**MItoGuArdin homolog (CELE_K01D12.6), Caenorhabditis elegans**

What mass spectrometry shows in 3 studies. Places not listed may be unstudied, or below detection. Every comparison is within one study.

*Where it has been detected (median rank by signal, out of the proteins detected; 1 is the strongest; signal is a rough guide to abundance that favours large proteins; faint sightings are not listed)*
• young adult | no. 2200 of 4900 (1 study)
• whole organism | no. 2600 of 3800 (1 study)

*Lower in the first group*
• daf-2(e1370) vs wild type, both at day 15 of adulthood [whole adult C. elegans worms]: quantified only in WT day 15 (n=4)